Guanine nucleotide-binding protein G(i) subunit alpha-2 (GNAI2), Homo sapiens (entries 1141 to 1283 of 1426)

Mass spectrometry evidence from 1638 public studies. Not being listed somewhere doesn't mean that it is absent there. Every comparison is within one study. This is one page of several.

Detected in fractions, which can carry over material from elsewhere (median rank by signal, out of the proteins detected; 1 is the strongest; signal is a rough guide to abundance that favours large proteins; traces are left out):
BEAS-2B cells, nucleus	#560 of 3600 (1 study)
aorta, whole extract	#330 of 1200 (1 study)
fibroblasts, culture medium	#340 of 1300 (1 study)
SW480 cells, culture medium	#680 of 5100 (1 study)
trophectoderm stem cells, nanovesicles	#440 of 2100 (1 study)
frontal cortex, high-speed pellet	#320 of 1100 (1 study)
stomach, ultrafiltrate below 10 kDa	#410 of 1700 (1 study)
bronchoalveolar lavage fluid, depleted of abundant proteins	#410 of 1700 (1 study)
lung, insoluble fraction	#370 of 1400 (1 study)
naive pluripotent stem cells, chromatin	#760 of 5600 (1 study)
aorta, anion exchange late peak	#350 of 1200 (1 study)
PC-3 cells, membranes	#700 of 4600 (1 study)
AGS cells, extracellular vesicles	#400 of 1400 (1 study)
REH cells, nucleus	#400 of 1400 (1 study)
K562 cells, extracellular vesicles	#450 of 1700 (2 studies, 300 to 600)
HEK293T cells, mitochondria	#580 of 2800 (2 studies, 370 to 780)
U2OS cells, microtubule-enriched residue	#590 of 2800 (1 study)
MCF-12F cells, mitochondria	#510 of 2100 (1 study)
angular gyrus, sarkosyl-insoluble fraction	#980 of 7500 (1 study)
3D bone model, culture medium	#560 of 2300 (1 study)
LNCaP cells, extracellular vesicles	#740 of 3800 (1 study)
MEG-01 cells, secretome	#600 of 2300 (1 study)
ARH-77 cells, cell surface	#630 of 2500 (1 study)
HBEC34-KT cells, culture medium	#900 of 5000 (1 study)
virions (Zaire ebolavirus with Homo sapiens)	#740 of 3300 (1 study)
fibroblasts, nucleus (Homo sapiens with Murine respirovirus)	#1100 of 6600 (1 study)
liver, RIPA-soluble fraction	#620 of 2200 (1 study)
HEK293 cells, nucleoplasm	#820 of 3700 (2 studies, 710 to 930)
fibroblasts, nucleus	#1100 of 6600 (1 study)
HCT116 cells, mitochondria	#710 of 2700 (1 study)
HEK293F cells, microsomes	#820 of 3500 (1 study)
hippocampus, lysis buffer extract	#920 of 4300 (1 study)
NCI-H358 cells in decellularized lung scaffold, extracellular matrix extract (Homo sapiens with Rattus norvegicus)	#780 of 3000 (1 study)
HCT116 cells, cytoplasm	#740 of 2700 (1 study)
pancreatic cancer cell lines, nucleus	#780 of 2800 (1 study)
retina, lysis buffer extract	#1000 of 4400 (1 study)
K562 cells, mitochondria	#920 of 3100 (1 study)
HEK293 cells, chromatin	#1200 of 4500 (1 study)

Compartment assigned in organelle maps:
plasma membrane	U2OS cells, MRC-5 cells, fibroblasts, HFFF2 cells, HCC827 cells, NCI-H322 cells, liver, HEK293 cells, SGBS adipocytes, SGBS preadipocytes, THP-1 cells, CFBE41o- cells, A549 cells

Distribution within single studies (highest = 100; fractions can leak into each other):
central nervous system cancer cell lines 100, thyroid cancer cells 96, biliary tract cancer cell lines 90, kidney cancer cell lines 83, down to large intestine cancer cell lines 45
HBMEC/ciB cells plasma membrane 100, hCMEC/D3 cells plasma membrane 75, HBMEC/ciB cells crude membranes 55, hCMEC/D3 cells crude membranes 38
BT-549 cells 100, MCF7 cells 73, HCC1569 cells 69, HCC1187 cells 62, down to LCC2 cells 42
MDA-MB-231 cells 100, BT-549 cells 97, MDA-MB-453 cells 72, SUM185PE cells 70, down to HCC1599 cells 45
Kupffer cells 100, hepatic stellate cells 48, liver sinusoidal endothelial cells 37, hepatocytes 23
foreskin fibroblasts 100, embryoid bodies 59, induced pluripotent stem cells 52
RKO cells 100, induced pluripotent stem cells 76, HT-29 cells 50
HL-60 cells 100, ML-2 cells 84, Mono-Mac-6 cells 81, SKM-1 cells 78, down to SET-2 cells 31
RPMI-7951 cells 100, G-361 cells 58, SH-4 cells 57, SK-MEL-3 cells 49, down to SK-MEL-1 cells 14
SU.86.86 cells 100, TT cells 62, KYSE-270 cells 55, COR-L24 cells 34
AsPC-1 cells 100, Hs 766T cells 75, PL45 cells 42, MIA PaCa-2 cells 26
foreskin fibroblasts 100, embryonic stem cells 53, 2102Ep cells 39
PNT2 cells membranes 100, Caco-2 cells membranes 56, SK-BR-3 cells membranes 15
HFE cells 100, NUGC cells 29, MKN cells 24
HUVEC 100, iPSC-derived endothelial cells 68, induced pluripotent stem cells 35
fractions of trophectoderm stem cells: extracellular vesicles 100, nanovesicles 6, whole 5
Jurkat cells 100, SK-N-AS cells 32, CAL-33 cells 17, HEK293T cells 13
RPE1 cells 100, U2OS cells 74, HCT116 cells 50, HEK293T cells 27
SNU-387 cells 100, HLE cells 51, HLF cells 49, PH5CH hepatocytes 39, down to PLC/PRF/5 cells 16
NCI-H1975 cells 100, SK-MEL-147 cells 92, LPS141 cells 83, Jurkat cells 69, down to K562 cells 15
SW1990 cells 100, HPAC cells 51, AsPC-1 cells 49, Panc 10.05 cells 36, down to MIA PaCa-2 cells 22
GAMG cells 100, Jurkat cells 49, HEK293 cells 15, K562 cells 13, down to LNCaP cells 3
SNU-387 cells 100, HLE cells 51, HLF cells 49, PH5CH cells 40, down to PLC/PRF/5 cells 16
NCI-H1975 cells culture medium 100, NCI-H1437 cells culture medium 27, NCI-H23 cells culture medium 20
fractions of blood plasma: extracellular vesicles 100
GIN31 cells 100, astrocytes 50, GIN28 cells 33, GIN8 cells 29
SK-OV-3 cells 100, KURAMOCHI cells 71, ES-2 cells 58, CaOV3 cells 44, down to JHOC-5 cells 20
gastric tumor tissue immune cells 100, gastric tumor stroma 73, gastric tumor tissue 28
fractions of DiFi cells: extracellular vesicles 100, heavy extracellular vesicles 12
NOMO-1 cells 100, MOLM-16 cells 56, K562 cells 16

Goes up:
6 Gy irradiation (48 h) vs untreated, in PBRM1 knockout cells — human 1BR3-hTERT immortalized fibroblasts — 1.5× (n=2)
22Rv1 prostate cancer cells vs benign RWPE-1 cells, both in MEM — human 22Rv1 prostate cancer cells vs human RWPE-1 benign prostate epithelial cells — 2.4× (n=3)
doxycycline-induced EWSR1-FLI1 knockdown vs untreated — human A673 Ewing sarcoma cells with doxycycline-inducible EWSR1-FLI1 shRNA — 1.7× (n=3)
TWS119 (7 µmol/L) vs DMSO — chronically stimulated human primary CD8+ T cells expanded in culture — 1.7× (n=3)
day 25 vs day 0 of differentiation — human cerebral organoids derived from stem cells — 1.9× (n=4)
day 43 vs day 0 of differentiation — human cerebral organoids derived from stem cells — 2.3× (n=4)
day 70 vs day 0 of differentiation — human cerebral organoids derived from stem cells — 2.4× (n=4)
day 120 vs day 0 of differentiation — human cerebral organoids derived from stem cells — 2.2× (n=4)
cortical organoids (IDMA medium) vs undifferentiated iPSCs — 10-week cortical organoids differentiated from human induced pluripotent stem cells vs human induced pluripotent stem cells (UCLiOO017-A-1 line) — 8.1× (n=3)
cortical organoids (BrainPhys medium) vs undifferentiated iPSCs — 10-week cortical organoids differentiated from human induced pluripotent stem cells vs human induced pluripotent stem cells (UCLiOO017-A-1 line) — 11× (n=3)
14 days of differentiation (PBS) vs undifferentiated — human neural stem cells differentiated in culture for 14 days vs human neural stem cells in culture — 2.3× (n=3)
60 days of differentiation vs undifferentiated stem cells — human neocortex-derived neuroepithelial stem cell cultures — 2.2× (n=3)
120 days of differentiation vs undifferentiated stem cells — human neocortex-derived neuroepithelial stem cell cultures — 2.2× (n=2)
Barrett's esophagus vs normal esophagus — esophageal biopsies from humans — 2.1× (n=5)
gefitinib-resistant HCC827/GR vs parental HCC827 — human HCC827 lung adenocarcinoma cells — 1.8× (n=3)
CSC-enriched spheroids in serum-free 3D culture vs adherent parental cells in serum-containing medium — human HCT116 colorectal cancer cells — 1.9× (n=3)
MRPS27 knockout vs wild type — human HEK293 cells — 1.8× (n=4)
MG132 vs DMSO in complete medium — human HEK293T cells — 2.3× (n=4)
MG132 vs DMSO in cysteine-free medium — human HEK293T cells — 3× (n=4)
high-dose deoxynivalenol vs DMSO vehicle — differentiated human HepaRG hepatocyte-like cells — 1.6× (n=4)
sodium butyrate (0.5 mM, 5 days) vs undifferentiated — human HL-60 clone 15 cells — 1.6× (n=4)
LYN knockout vs wild type — secreted proteins in serum-free conditioned medium of human HS-5 bone marrow stromal cells — quantified only in LYN KO (n=3)
serum starvation (0.01% FBS, 1 day) vs complete medium — proliferative early-passage human IMR90 lung fibroblasts — 1.8× (n=3)
Ngn2-induced neurons (18 days) vs hiPSCs — human hiPSC-derived Ngn2-induced neurons vs human hiPSCs — 2.8× (n=2)
day 8 vs day 0 of neuronal differentiation — H9 human embryonic stem cells differentiating into induced neurons by NGN2 induction — 1.7× (n=2)
day 10 vs day 0 of neuronal differentiation — H9 human embryonic stem cells differentiating into induced neurons by NGN2 induction — 2× (n=2)
day 12 vs day 0 of neuronal differentiation — H9 human embryonic stem cells differentiating into induced neurons by NGN2 induction — 2.2× (n=2)
ATG12 knockout vs wild type — day-12 induced neurons derived from human H9 embryonic stem cells — 1.3× (n=3)
9 days of differentiation vs undifferentiated iPSCs — human iPSC-derived NGN2-induced glial-free excitatory neurons (igNeurons) differentiated from iPSCs — 2.1× (n=3)
day 40 neurons vs undifferentiated iPSCs — human iPSC-derived NGN2-induced glial-free excitatory neurons (igNeurons) differentiated from iPSCs — 1.6× (n=3)
day 7 of neuronal induction vs undifferentiated iPSCs — human iPSC-derived cells carrying doxycycline-inducible NGN2, cultured feeder-free — 1.8× (n=3)
day 14 of neuronal induction vs undifferentiated iPSCs — human iPSC-derived cells carrying doxycycline-inducible NGN2, cultured feeder-free — 2.3× (n=3)
day 60 vs day 5 of maturation, wild type — human iPSC-derived cardiomyocytes — 2.7× (n=3)
day 60 vs day 5 of maturation, cTnC D65A mutant — human iPSC-derived cardiomyocytes — 2.2× (n=3)
iPSC-derived endothelial cells (day 21) vs undifferentiated iPSCs — human iPSC-derived endothelial cells vs human induced pluripotent stem cells — 2× (n=3)
day 3 of neuronal differentiation vs undifferentiated iPSCs — human KOLF2.1J iPSCs differentiated into neurons in culture — 1.7× (n=5)
day 7 of neuronal differentiation vs undifferentiated iPSCs — human KOLF2.1J iPSCs differentiated into neurons in culture — 3.4× (n=5)
day 10 of neuronal differentiation vs undifferentiated iPSCs — human KOLF2.1J iPSCs differentiated into neurons in culture — 2.5× (n=5)
day 14 of neuronal differentiation vs undifferentiated iPSCs — human KOLF2.1J iPSCs differentiated into neurons in culture — 2.1× (n=5); this study has 2 more such comparisons
day 5 vs day 0 of doxycycline-induced NGN3 differentiation — human NGN3-inducible iPSC-derived neurons (NGN3m line) differentiated in culture — 2.6× (n=3)
day 5 vs day 3 of doxycycline-induced NGN3 differentiation — human NGN3-inducible iPSC-derived neurons (NGN3m line) differentiated in culture — 1.8× (n=3)
day 7 of differentiation vs day 0 iPSCs — human Ff-I01 iPSCs differentiated into hepatocyte-like cells in 2D culture — 1.3× (n=3)
day 11 of differentiation vs day 0 iPSCs — human Ff-I01 iPSCs differentiated into hepatocyte-like cells in 2D culture — 1.3× (n=3)
day 13 of differentiation vs day 0 iPSCs — human Ff-I01 iPSCs differentiated into hepatocyte-like cells in 2D culture — 1.6× (n=3)
day 17 of differentiation vs day 0 iPSCs — human Ff-I01 iPSCs differentiated into hepatocyte-like cells in 2D culture — 2.4× (n=2)
day 21 of differentiation vs day 0 iPSCs — human Ff-I01 iPSCs differentiated into hepatocyte-like cells in 2D culture — 1.8× (n=3)
MYLIP knockdown vs non-targeting control — lysosomes isolated by Lyso-IP from human K562 CRISPRi cells (total lysosomal extract) — 1.7× (n=3)
polyomavirus BK nephropathy vs stable graft function control — formalin-fixed paraffin-embedded kidney transplant biopsies from patients — 2.8× (n=5, technical repeats)
severe alcohol-related hepatitis vs healthy liver — RIPA-soluble protein fraction of human liver tissue — 1.6× (n=11)
alcohol-related cirrhosis vs healthy liver — RIPA-soluble protein fraction of human liver tissue — 1.5× (n=11)
severe alcohol-related hepatitis vs healthy liver — RIPA-insoluble protein fraction of human liver tissue — 1.9× (n=11)
NASH vs healthy liver — liver biopsies from adults — 1.8× (n=4)
day 15 of differentiation vs day 0, wild type — human LUHMES cells differentiated towards neurons in culture — 5.4× (n=3)
TGF-β1 (10 days) vs untreated — human MCF10A cells — 1.8× (n=2)
palbociclib (7 days) vs DMSO, in serum-containing medium — human MDA-MB-231 breast cancer cells — 2× (n=2)
palbociclib (7 days) vs DMSO, serum-free medium for the last 24 h — human MDA-MB-231 breast cancer cells — 1.6× (n=3)
radioresistant vs parental (radiosensitive) — human MDA-MB-231 triple-negative breast cancer cells — 1.6× (n=3)
100 nM crenolanib vs DMSO control — extracellular vesicles secreted by human MOLM-14 acute myeloid leukemia cells — 1.4× (n=3)
10 nM crenolanib plus 50 nM HPI-1 vs DMSO control — extracellular vesicles secreted by human MOLM-14 acute myeloid leukemia cells — 1.4× (n=3)
day 21 neural stem cells vs day 0 iPSCs — 3D neural stem cell spheroids derived from human SBAD2 iPSCs by neural induction vs human SBAD2 induced pluripotent stem cells — 2.5× (n=5)
acinar cell carcinoma vs normal — formalin-fixed paraffin-embedded pancreas tissue from people — 1.6× (n=9)
pancreatic ductal adenocarcinoma vs normal — formalin-fixed paraffin-embedded pancreas tissue from people — 2× (n=9)
5 uM brequinar (24 h) vs DMSO — human PaTu-8988T pancreatic cancer cells — 1.5× (n=3)
PC3 prostate cancer cells vs benign RWPE-1 cells, both in MEM — human PC3 prostate cancer cells vs human RWPE-1 benign prostate epithelial cells — 2.8× (n=3)
ZNF217 knockout vs wild type — human RC-K8 lymphoma cell clones — 1.5× (n=4)
day 3 vs day 0 of neuronal induction, 2D culture — human ReNcell neural stem cells differentiated into neurons — 1.7× (n=2)
day 8 vs day 0 of neuronal induction, 2D culture — human ReNcell neural stem cells differentiated into neurons — 2.6× (n=2)
day 18 vs day 0 of neuronal induction, 2D culture — human ReNcell neural stem cells differentiated into neurons — 2× (n=2)
day 3 vs day 0 of neuronal induction, 3D culture — human ReNcell neural stem cells differentiated into neurons — 1.7× (n=2); this study has 2 more such comparisons
retinoic acid (7 days) vs vehicle — human SH-SY5Y neuroblastoma cells — 2.2× (n=3)
retinoic acid in 10% FBS for 6 days vs undifferentiated — human SH-SY5Y neuroblastoma cells — 2.3× (n=3)
retinoic acid then retinoic acid plus TPA in 10% FBS for 6 days vs undifferentiated — human SH-SY5Y neuroblastoma cells — 1.8× (n=3)
retinoic acid in 3% FBS for 6 days vs undifferentiated — human SH-SY5Y neuroblastoma cells — 1.8× (n=3)
2 days after wounding vs 1 day after wounding — full-thickness skin biopsies from leg wounds of healthy older adults — 1.7× (n=14)